Title: LON peptidase N-terminal domain and ring finger 2 (Lonrf2) in Mus musculus

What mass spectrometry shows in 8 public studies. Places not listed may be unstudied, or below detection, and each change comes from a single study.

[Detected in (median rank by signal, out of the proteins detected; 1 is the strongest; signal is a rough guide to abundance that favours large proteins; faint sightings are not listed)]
• primary neurons	rank 4400 of 9200 (1 study)
• cortex	rank 3900 of 6700 (1 study)
• cortical neurons	rank 4200 of 7700 (2 studies, 4100 to 4300)
• brain	rank 4800 of 9900 (1 study)
• cerebral cortex	rank 4200 of 6300 (1 study)
• hippocampus	rank 4600 of 7200 (2 studies, 4500 to 4700)

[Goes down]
• brain of C57BL/6J mice | 4 weeks vs 1 week of age | 2-fold (n=9)